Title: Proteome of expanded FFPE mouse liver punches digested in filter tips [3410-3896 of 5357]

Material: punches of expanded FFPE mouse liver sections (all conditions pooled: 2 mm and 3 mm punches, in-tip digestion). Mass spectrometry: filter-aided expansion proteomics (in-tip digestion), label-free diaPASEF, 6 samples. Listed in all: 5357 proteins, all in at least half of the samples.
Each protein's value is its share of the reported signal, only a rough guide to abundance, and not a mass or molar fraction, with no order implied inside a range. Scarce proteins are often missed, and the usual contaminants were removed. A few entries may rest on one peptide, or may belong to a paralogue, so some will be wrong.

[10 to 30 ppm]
Gene name	Description
Aaas	Aladin
Aasdhppt	L-aminoadipate-semialdehyde dehydrogenase-phosphopantetheinyl transferase
Aatf	Protein AATF
Abhd4	(Lyso)-N-acylphosphatidylethanolamine lipase
Acot9	Acyl-coenzyme A thioesterase 9, mitochondrial
Acsm2	Acyl-coenzyme A synthetase ACSM2, mitochondrial
Actr10	Actin-related protein 10
Adap2	Arf-GAP with dual PH domain-containing protein 2
Adck5	Uncharacterized aarF domain-containing protein kinase 5
Adcy6	Adenylate cyclase type 6
Add3	Gamma-adducin
Adprs	ADP-ribosylhydrolase ARH3
Agrn	Agrin
Ahsa2	Activator of 90 kDa heat shock protein ATPase homolog 2
Akt1s1	Proline-rich AKT1 substrate 1
Alg9	Alpha-1,2-mannosyltransferase ALG9
Angptl3	Angiopoietin-related protein 3
Ank1	Ankyrin-1
Ank3	Ankyrin-3
Ankrd17	Ankyrin repeat domain-containing protein 17
Ankrd28	Serine/threonine-protein phosphatase 6 regulatory ankyrin repeat subunit A
Appl2	DCC-interacting protein 13-beta
Aqp1	Aquaporin-1
Arhgap17	Rho GTPase-activating protein 17
Arhgap5	Rho GTPase-activating protein 5
Armt1	Damage-control phosphatase ARMT1
Arrb1	Beta-arrestin-1
Ate1	Arginyl-tRNA--protein transferase 1
Atp2b4	Plasma membrane calcium-transporting ATPase 4
Atp7b	Copper-transporting ATPase 2
Atp8b1	Phospholipid-transporting ATPase IC
Bcas3	BCAS3 microtubule associated cell migration factor
Bco2	Carotenoid-cleaving dioxygenase, mitochondrial
Bles03	UPF0696 protein C11orf68 homolog
Bzw2	eIF5-mimic protein 1
C1s1	Complement C1s-1 subcomponent
C2	Complement C2
C2cd2l	Phospholipid transfer protein C2CD2L
Cactin	Splicing factor Cactin
Camk1	Calcium/calmodulin-dependent protein kinase type 1
Camk2g	Calcium/calmodulin-dependent protein kinase type II subunit gamma
Cand2	Cullin-associated NEDD8-dissociated protein 2
Cast	Calpastatin
Cavin1	Caveolae-associated protein 1
Cavin2	Caveolae-associated protein 2
Ccdc6	Coiled-coil domain-containing protein 6
Ccdc90b	Coiled-coil domain-containing protein 90B, mitochondrial
Ccny	Cyclin-Y
Cd82	CD82 antigen
Cdc123	Translation initiation factor eIF2 assembly protein
Cdk11b	Cyclin-dependent kinase 11B
Cebpb	CCAAT/enhancer-binding protein beta
Chac2	Putative glutathione-specific gamma-glutamylcyclotransferase 2
Cherp	Calcium homeostasis endoplasmic reticulum protein
Chka	Choline kinase alpha
Chm	Rab proteins geranylgeranyltransferase component A 1
Chmp2a	Charged multivesicular body protein 2a
Chmp7	Charged multivesicular body protein 7
Ciapin1	Anamorsin
Clasrp	CLK4-associating serine/arginine rich protein
Clns1a	Methylosome subunit pICln
Cnot7	CCR4-NOT transcription complex subunit 7
Coa3	Cytochrome c oxidase assembly factor 3 homolog, mitochondrial
Cog4	Conserved oligomeric Golgi complex subunit 4
Cog7	Conserved oligomeric Golgi complex subunit 7
Commd5	COMM domain-containing protein 5
Commd7	COMM domain-containing protein 7
Commd9	COMM domain-containing protein 9
Coq10b	Coenzyme Q-binding protein COQ10 homolog B, mitochondrial
Cox15	Heme A synthase COX15
Cox7a2l	Cytochrome c oxidase subunit 7A2-like, mitochondrial
Cpe	Carboxypeptidase E
Cpn1	Carboxypeptidase N catalytic chain
Cradd	Death domain-containing protein CRADD
Cryzl1	Quinone oxidoreductase-like protein 1
Csf1r	Macrophage colony-stimulating factor 1 receptor
Ctnnbl1	Beta-catenin-like protein 1
Ctps2	CTP synthase 2
Ctu2	Cytoplasmic tRNA 2-thiolation protein 2
Cwc15	Spliceosome-associated protein CWC15 homolog
Cwc22	Pre-mRNA-splicing factor CWC22 homolog
Cyba	Cytochrome b-245 light chain
Cybb	NADPH oxidase 2
Cyrib	CYFIP-related Rac1 interactor B
Daam1	Disheveled-associated activator of morphogenesis 1
Dad1	Dolichyl-diphosphooligosaccharide--protein glycosyltransferase subunit DAD1
Dapk1	Death-associated protein kinase 1
Dars2	Aspartate--tRNA ligase, mitochondrial
Dcn	Decorin
Ddah2	Putative hydrolase DDAH2
Ddhd2	Triacylglycerol hydrolase DDHD2
Ddx18	ATP-dependent RNA helicase DDX18
Ddx27	Probable ATP-dependent RNA helicase DDX27
Ddx50	ATP-dependent RNA helicase DDX50
Ddx54	ATP-dependent RNA helicase DDX54
Dennd5b	DENN domain-containing protein 5B
Derl2	Derlin-2
Dgat1	Diacylglycerol O-acyltransferase 1
Dhodh	Dihydroorotate dehydrogenase (quinone), mitochondrial
Dhrsx	Polyprenol dehydrogenase
Dicer1	Endoribonuclease Dicer
Dmac2l	ATP synthase subunit s, mitochondrial
Dnaaf5	Dynein axonemal assembly factor 5
Dnajb12	DnaJ homolog subfamily B member 12
Dnajc25	DnaJ homolog subfamily C member 25
Dock1	Dedicator of cytokinesis protein 1
Dpagt1	UDP-N-acetylglucosamine--dolichyl-phosphate N-acetylglucosaminephosphotransferase
Dpysl3	Dihydropyrimidinase-related protein 3
Dym	Dymeclin
Edem3	ER degradation-enhancing alpha-mannosidase-like protein 3
Ei24	Etoposide-induced protein 2.4
Eif2d	Eukaryotic translation initiation factor 2D
Elmod2	ELMO domain-containing protein 2
Engase	Cytosolic endo-beta-N-acetylglucosaminidase
Enpp4	Bis(5'-adenosyl)-triphosphatase enpp4
Epb42	Protein 4.2
Eral1	GTPase Era, mitochondrial
Erlin1	Erlin-1
Esrra	Steroid hormone receptor ERR1
Evi5	Ecotropic viral integration site 5 protein
Exoc5	Exocyst complex component 5
Exoc6	Exocyst complex component 6
Exosc6	Exosome complex component MTR3
Ezr	Ezrin
F10	Coagulation factor X
Fastkd2	FAST kinase domain-containing protein 2, mitochondrial
Fbxo3	F-box only protein 3
Fbxo7	F-box only protein 7
Fcer1g	High affinity immunoglobulin epsilon receptor subunit gamma
Fcgrt	IgG receptor FcRn large subunit p51
Fgf1	Fibroblast growth factor 1
Fhit	Bis(5'-adenosyl)-triphosphatase
Fn3krp	Ketosamine-3-kinase
Focad	Focadhesin
Foxk1	Forkhead box protein K1
FRRS1	Ferric-chelate reductase 1
Fuca1	Tissue alpha-L-fucosidase
Gbp3	Guanylate-binding protein 3
Gcc1	GRIP and coiled-coil domain-containing protein 1
Gde1	Glycerophosphodiester phosphodiesterase 1
Gemin5	Gem-associated protein 5
Get4	Golgi to ER traffic protein 4 homolog
Ggct	Gamma-glutamylcyclotransferase
Gid8	Glucose-induced degradation protein 8 homolog
Gigyf2	GRB10-interacting GYF protein 2
Gipc1	PDZ domain-containing protein GIPC1
Glcci1	Glucocorticoid-induced transcript 1 protein
Gmds	GDP-mannose 4,6 dehydratase
Gnpat	Dihydroxyacetone phosphate acyltransferase
Golga3	Golgin subfamily A member 3
Gosr2	Golgi SNAP receptor complex member 2
Gpat4	Glycerol-3-phosphate acyltransferase 4
Gpkow	G-patch domain and KOW motifs-containing protein
Grcc10	Protein C10
Grk2	Beta-adrenergic receptor kinase 1
Gtf3c4	General transcription factor 3C polypeptide 4
H2-Ab1	H-2 class II histocompatibility antigen, A beta chain
Hcls1	Hematopoietic lineage cell-specific protein
Hdac10	Polyamine deacetylase HDAC10
Heatr5a	HEAT repeat-containing protein 5A
Hnrnpdl	Heterogeneous nuclear ribonucleoprotein D-like
Hsdl1	Inactive hydroxysteroid dehydrogenase-like protein 1
Hspa12a	Heat shock 70 kDa protein 12A
Hspbp1	Hsp70-binding protein 1
Hycc2	Hyccin 2
Icam1	Intercellular adhesion molecule 1
Ifi204	Interferon-activable protein 204
Igfals	Insulin-like growth factor-binding protein complex acid labile subunit
Igkc	Immunoglobulin kappa constant
Ikbkb	Inhibitor of nuclear factor kappa-B kinase subunit beta
Ilkap	Integrin-linked kinase-associated serine/threonine phosphatase 2C
Impdh1	Inosine-5'-monophosphate dehydrogenase 1
Inpp5b	Type II inositol 1,4,5-trisphosphate 5-phosphatase
Ints3	Integrator complex subunit 3
Ints6	Integrator complex subunit 6
Ipo8	Importin-8
Ipo9	Importin-9
Irf2bpl	Probable E3 ubiquitin-protein ligase IRF2BPL
Irgq	Immunity-related GTPase family Q protein
Itgav	Integrin alpha-V
Itm2b	Integral membrane protein 2B
Itsn2	Intersectin-2
Jagn1	Protein jagunal homolog 1
Keap1	Kelch-like ECH-associated protein 1
Kiaa1671	Uncharacterized protein KIAA1671
Kiaa2013	Uncharacterized protein KIAA2013
Klhdc4	Kelch domain-containing protein 4
Lage3	EKC/KEOPS complex subunit Lage3
Lcat	Phosphatidylcholine-sterol acyltransferase
Leo1	RNA polymerase-associated protein LEO1
Limch1	LIM and calponin homology domains-containing protein 1
Lims1	LIM and senescent cell antigen-like-containing domain protein 1
Lnpep	Leucyl-cystinyl aminopeptidase
Lnpk	Endoplasmic reticulum junction formation protein lunapark
Lrrc41	Leucine-rich repeat-containing protein 41
Lrrfip2	Leucine-rich repeat flightless-interacting protein 2
Lsm4	U6 snRNA-associated Sm-like protein LSm4
Lzic	Protein LZIC
Lztfl1	Leucine zipper transcription factor-like protein 1
Maea	E3 ubiquitin-protein transferase MAEA
Magi1	Membrane-associated guanylate kinase, WW and PDZ domain-containing protein 1
Magix	PDZ domain-containing protein MAGIX
Man1a2	Mannosyl-oligosaccharide 1,2-alpha-mannosidase IB
Map7d1	MAP7 domain-containing protein 1
Mapre3	Microtubule-associated protein RP/EB family member 3
Mars2	Methionine--tRNA ligase, mitochondrial
Mboat7	Membrane-bound acylglycerophosphatidylinositol O-acyltransferase MBOAT7
Mcm3ap	Germinal-center associated nuclear protein
Mcmbp	Mini-chromosome maintenance complex-binding protein
Mcur1	Mitochondrial calcium uniporter regulator 1
Mdp1	Magnesium-dependent phosphatase 1
Meak7	MTOR-associated protein MEAK7
Mecp2	Methyl-CpG-binding protein 2
Mepce	7SK snRNA methylphosphate capping enzyme
Met	Hepatocyte growth factor receptor
Mettl13	eEF1A lysine and N-terminal methyltransferase
Mettl15	12S rRNA N(4)-cytidine methyltransferase METTL15
Mettl16	RNA N(6)-adenosine-methyltransferase METTL16
Mfap1a	Microfibrillar-associated protein 1A
Mkrn2	E3 ubiquitin-protein ligase makorin-2
Mme	Neprilysin
Mpdz	Multiple PDZ domain protein
Mphosph10	U3 small nucleolar ribonucleoprotein protein MPP10
Mrpl23	Large ribosomal subunit protein uL23m
Mrpl3	Large ribosomal subunit protein uL3m
Mrpl41	Large ribosomal subunit protein mL41
Mrpl49	Large ribosomal subunit protein mL49
Mrpl57	Large ribosomal subunit protein mL63
Mrps11	Small ribosomal subunit protein uS11m
Mrps16	Small ribosomal subunit protein bS16m
Mrps21	Small ribosomal subunit protein bS21m
Mrps33	Small ribosomal subunit protein mS33
Mrps6	Small ribosomal subunit protein bS6m
Msr1	Macrophage scavenger receptor types I and II
Mstn	Growth/differentiation factor 8
mt-Nd3	NADH-ubiquinone oxidoreductase chain 3
Mta1	Metastasis-associated protein MTA1
Mtmr2	Phosphatidylinositol-3,5-bisphosphate 3-phosphatase MTMR2
Mycbp2	E3 ubiquitin-protein ligase MYCBP2
Myo19	Unconventional myosin-XIX
Naa35	N-alpha-acetyltransferase 35, NatC auxiliary subunit
Naalad2	N-acetylated-alpha-linked acidic dipeptidase 2
Napsa	Napsin-A
Ncbp1	Nuclear cap-binding protein subunit 1
Nelfcd	Negative elongation factor D
Nfix	Nuclear factor 1 X-type
Ngef	Ephexin-1
Nhlrc3	NHL repeat-containing protein 3
Niban1	Protein Niban 1
Nisch	Nischarin
Nmnat3	Nicotinamide/nicotinic acid mononucleotide adenylyltransferase 3
Nr2f6	Nuclear receptor subfamily 2 group F member 6
Nr3c1	Glucocorticoid receptor
Nsun5	28S rRNA (cytosine-C(5))-methyltransferase
Nt5c2	Cytosolic purine 5'-nucleotidase
Nt5c3a	Cytosolic 5'-nucleotidase 3A
Nudcd1	NudC domain-containing protein 1
Nudt16	U8 snoRNA-decapping enzyme
Nudt2	Bis(5'-nucleosyl)-tetraphosphatase [asymmetrical]
Nudt4	Diphosphoinositol polyphosphate phosphohydrolase 2
Nufip2	FMR1-interacting protein NUFIP2
Nup188	Nucleoporin NUP188
Nup214	Nuclear pore complex protein Nup214
Nup43	Nucleoporin Nup43
Nup54	Nuclear pore complex protein Nup54
Nxf1	Nuclear RNA export factor 1
Oard1	ADP-ribose glycohydrolase OARD1
Otud6b	Deubiquitinase OTUD6B
Oxct1	Succinyl-CoA:3-ketoacid coenzyme A transferase 1, mitochondrial
Oxr1	Oxidation resistance protein 1
Pak1ip1	p21-activated protein kinase-interacting protein 1
Pank4	4'-phosphopantetheine phosphatase
Papss1	Bifunctional 3'-phosphoadenosine 5'-phosphosulfate synthase 1
Paqr7	Membrane progestin receptor alpha
Parp16	Protein mono-ADP-ribosyltransferase PARP16
Pars2	Probable proline--tRNA ligase, mitochondrial
Pdcd2	Programmed cell death protein 2
Pdcl3	Phosducin-like protein 3
Pdpk1	3-phosphoinositide-dependent protein kinase 1
Pdzd8	PDZ domain-containing protein 8
Pea15	Astrocytic phosphoprotein PEA-15
Pelp1	Proline-, glutamic acid- and leucine-rich protein 1
Pex19	Peroxisomal biogenesis factor 19
Pfdn2	Prefoldin subunit 2
Phactr4	Phosphatase and actin regulator 4
Phf5a	PHD finger-like domain-containing protein 5A
Phldb2	Pleckstrin homology-like domain family B member 2
Pigb	GPI alpha-1,2-mannosyltransferase 3
Pik3c2a	Phosphatidylinositol 4-phosphate 3-kinase C2 domain-containing subunit alpha
Pik3c3	Phosphatidylinositol 3-kinase catalytic subunit type 3
Pkn1	Serine/threonine-protein kinase N1
Plin5	Perilipin-5
Plpp3	Phospholipid phosphatase 3
Plrg1	Pleiotropic regulator 1
Polg2	DNA polymerase subunit gamma-2
Poll	DNA polymerase lambda
Polr2e	DNA-directed RNA polymerases I, II, and III subunit RPABC1
Polr2h	DNA-directed RNA polymerases I, II, and III subunit RPABC3
Ppfia2	Liprin-alpha-2
Ppip5k1	Inositol hexakisphosphate and diphosphoinositol-pentakisphosphate kinase 1
Ppme1	Protein phosphatase methylesterase 1
Ppp2r5c	Serine/threonine-protein phosphatase 2A 56 kDa regulatory subunit gamma isoform
Ppp4r1	Serine/threonine-protein phosphatase 4 regulatory subunit 1
Ppp6r2	Serine/threonine-protein phosphatase 6 regulatory subunit 2
Prdm16	Histone-lysine N-methyltransferase PRDM16
Prp4k	Serine/threonine-protein kinase PRP4 homolog
Psmg1	Proteasome assembly chaperone 1
Ptcd2	Pentatricopeptide repeat-containing protein 2, mitochondrial
Ptgis	Prostacyclin synthase
Ptp4a1	Protein tyrosine phosphatase type IVA 1
Ptpn3	Tyrosine-protein phosphatase non-receptor type 3
Ptpra	Receptor-type tyrosine-protein phosphatase alpha
Pts	6-pyruvoyl tetrahydrobiopterin synthase
Pum3	Pumilio homolog 3
Pus7	Pseudouridylate synthase 7 homolog
Pxk	PX domain-containing protein kinase-like protein
Pxn	Paxillin
Rab22a	Ras-related protein Rab-22A
Rab24	Ras-related protein Rab-24
Rabgap1	Rab GTPase-activating protein 1
Rad21	Double-strand-break repair protein rad21 homolog
Rai14	Ankycorbin
Rala	Ras-related protein Ral-A
Ralb	Ras-related protein Ral-B
Rap1b	Ras-related protein Rap-1b
Rarres2	Retinoic acid receptor responder protein 2
Rbks	Ribokinase
Rbm15	RNA-binding protein 15
Rbm3	RNA-binding protein 3
Rbm8a	RNA-binding protein 8A
Rbp1	Retinol-binding protein 1
Rcc1l	RCC1-like G exchanging factor-like protein
Rcor1	REST corepressor 1
Retreg3	Reticulophagy regulator 3
Rgl3	Ral guanine nucleotide dissociation stimulator-like 3
Rhbdd1	Rhomboid-related protein 4
Rhpn2	Rhophilin-2
Ric8a	Chaperone Ric-8A
Rilp	Rab-interacting lysosomal protein
Ripor1	Rho family-interacting cell polarization regulator 1
Rmc1	Regulator of MON1-CCZ1 complex
Rnf185	E3 ubiquitin-protein ligase RNF185
Rogdi	Protein rogdi homolog
Rpa1	Replication protein A 70 kDa DNA-binding subunit
Rpe	Ribulose-phosphate 3-epimerase
Rpl7l1	Large ribosomal subunit protein uL30-like 1
Rpp30	Ribonuclease P protein subunit p30
Rras2	Ras-related protein R-Ras2
Rrp8	Ribosomal RNA-processing protein 8
S100a13	Protein S100-A13
Sart1	U4/U6.U5 tri-snRNP-associated protein 1
Scaf8	SR-related and CTD-associated factor 8
Scamp2	Secretory carrier-associated membrane protein 2
Sdf2	Stromal cell-derived factor 2
Sdf2l1	Stromal cell-derived factor 2-like protein 1
Seh1l	Nucleoporin SEH1
Sema4c	Semaphorin-4C
Sema4g	Semaphorin-4G
Septin8	Septin-8
Serpina10	Protein Z-dependent protease inhibitor
Sf3a2	Splicing factor 3A subunit 2
Sf3b6	Splicing factor 3B subunit 6
Sh3bgrl2	SH3 domain-binding glutamic acid-rich-like protein 2
Sh3glb2	Endophilin-B2
Shc1	SHC-transforming protein 1
Shoc2	Leucine-rich repeat protein SHOC-2
Shroom1	Protein Shroom1
Shroom2	Protein Shroom2
Slc12a9	Solute carrier family 12 member 9
Slc17a2	Sodium-dependent phosphate transport protein 3
Slc23a1	Solute carrier family 23 member 1
Slc25a44	Solute carrier family 25 member 44
Slc25a46	Mitochondrial outer membrane protein SLC25A46
Slc25a51	Mitochondrial nicotinamide adenine dinucleotide transporter SLC25A51
Slc2a8	Solute carrier family 2, facilitated glucose transporter member 8
Slc30a9	Proton-coupled zinc antiporter SLC30A9, mitochondrial
Slc35b2	Adenosine 3'-phospho 5'-phosphosulfate transporter 1
Slc3a2	Amino acid transporter heavy chain SLC3A2
Slfn5	Schlafen family member 5
Smarca4	SWI/SNF-related matrix-associated actin-dependent regulator of chromatin subfamily A member 4
Smpd1	Sphingomyelin phosphodiesterase
Smtn	Smoothelin
Snf8	Vacuolar-sorting protein SNF8
Snrpb2	U2 small nuclear ribonucleoprotein B''
Snta1	Alpha-1-syntrophin
Sntb2	Beta-2-syntrophin
Son	Protein SON
Sos1	Son of sevenless homolog 1
Spta1	Spectrin alpha chain, erythrocytic 1
Sptb	Spectrin beta chain, erythrocytic
Sptlc1	Serine palmitoyltransferase 1
Srebf1	Sterol regulatory element-binding protein 1
Srgap2	SLIT-ROBO Rho GTPase-activating protein 2
Srgap3	SLIT-ROBO Rho GTPase-activating protein 3
Srp9	Signal recognition particle 9 kDa protein
Srrm1	Serine/arginine repetitive matrix protein 1
Srxn1	Sulfiredoxin-1
St3gal1	CMP-N-acetylneuraminate-beta-galactosamide-alpha-2,3-sialyltransferase 1
St3gal4	CMP-N-acetylneuraminate-beta-galactosamide-alpha-2,3-sialyltransferase 4
Stag1	Cohesin subunit SA-1
Stam	Signal transducing adapter molecule 1
Stambp	STAM-binding protein
Stard13	StAR-related lipid transfer protein 13
Stim2	Stromal interaction molecule 2
Stk16	Serine/threonine-protein kinase 16
Stradb	STE20-related kinase adapter protein beta
Strn4	Striatin-4
Stx17	Syntaxin-17
Stx5	Syntaxin-5
Stxbp1	Syntaxin-binding protein 1
Sumf1	Formylglycine-generating enzyme
Supt5h	Transcription elongation factor SPT5
Syne1	Nesprin-1
Syvn1	E3 ubiquitin-protein ligase synoviolin
Tagln	Transgelin
Taok1	Serine/threonine-protein kinase TAO1
Tars3	Threonine--tRNA ligase 2, cytoplasmic
Tbc1d9b	TBC1 domain family member 9B
Tbce	Tubulin-specific chaperone E
Tbk1	Serine/threonine-protein kinase TBK1
TCAIM	T-cell activation inhibitor, mitochondrial
Tcea1	Transcription elongation factor A protein 1
Tep1	Telomerase protein component 1
Tgfbrap1	Transforming growth factor-beta receptor-associated protein 1
Thada	tRNA (32-2'-O)-methyltransferase regulator THADA
Thbs1	Thrombospondin-1
Thoc6	THO complex subunit 6 homolog
Timm22	Mitochondrial import inner membrane translocase subunit Tim22
Timmdc1	Complex I assembly factor TIMMDC1, mitochondrial
Tiprl	TIP41-like protein
Tlcd1	TLC domain-containing protein 1
Tm9sf1	Transmembrane 9 superfamily member 1
Tmem102	Transmembrane protein 102
Tmem143	Transmembrane protein 143
Tmem201	Transmembrane protein 201
Tmem87b	Transmembrane protein 87B
Tnrc6b	Trinucleotide repeat-containing gene 6B protein
Toe1	Target of EGR1 protein 1
Tomm22	Mitochondrial import receptor subunit TOM22 homolog
Tpcn1	Two pore calcium channel protein 1
Tpd52	Tumor protein D52
Tprkb	EKC/KEOPS complex subunit Tprkb
Tra2a	Transformer-2 protein homolog alpha
Trappc12	Trafficking protein particle complex subunit 12
Trappc13	Trafficking protein particle complex subunit 13
Trappc3	Trafficking protein particle complex subunit 3
Trappc5	Trafficking protein particle complex subunit 5
Trit1	tRNA dimethylallyltransferase
Trmt1	tRNA (guanine(26)-N(2))-dimethyltransferase
Tsr1	Pre-rRNA-processing protein TSR1 homolog
Ttc39b	Tetratricopeptide repeat protein 39B
Ttc7b	Tetratricopeptide repeat protein 7B
Tubb3	Tubulin beta-3 chain
Tubb4a	Tubulin beta-4A chain
Txlng	Gamma-taxilin
Tymp	Thymidine phosphorylase
Tyw1	S-adenosyl-L-methionine-dependent tRNA 4-demethylwyosine synthase TYW1
Uba6	Ubiquitin-like modifier-activating enzyme 6
Ube2h	Ubiquitin-conjugating enzyme E2 H
Ube2l6	Ubiquitin/ISG15-conjugating enzyme E2 L6
Ublcp1	Ubiquitin-like domain-containing CTD phosphatase 1
Ubp1	Upstream-binding protein 1
Ubqln3	Ubiquilin-3
Ubr5	E3 ubiquitin-protein ligase UBR5
Uqcc5	Ubiquinol-cytochrome c reductase complex assembly factor 5
Urgcp	Up-regulator of cell proliferation
Utp4	U3 small nucleolar RNA-associated protein 4 homolog
Vav1	Proto-oncogene vav
Vav2	Guanine nucleotide exchange factor VAV2
Vma22	Vacuolar ATPase assembly protein VMA22
Vps26c	Vacuolar protein sorting-associated protein 26C
Vps33b	Vacuolar protein sorting-associated protein 33B
Vps37c	Vacuolar protein sorting-associated protein 37C
Vps53	Vacuolar protein sorting-associated protein 53 homolog
Wapl	Wings apart-like protein homolog
Washc2	WASH complex subunit 2
Wdr33	pre-mRNA 3' end processing protein WDR33
Wwp1	NEDD4-like E3 ubiquitin-protein ligase WWP1
Xrn1	5'-3' exoribonuclease 1
Yipf4	Protein YIPF4
Yrdc	Threonylcarbamoyl-AMP synthase
Zc3h11a	Zinc finger CCCH domain-containing protein 11A
Zc3h14	Zinc finger CCCH domain-containing protein 14
Zhx2	Zinc fingers and homeoboxes protein 2
Znf326	DBIRD complex subunit ZNF326
Znf638	Zinc finger protein 638
Zw10	Centromere/kinetochore protein zw10 homolog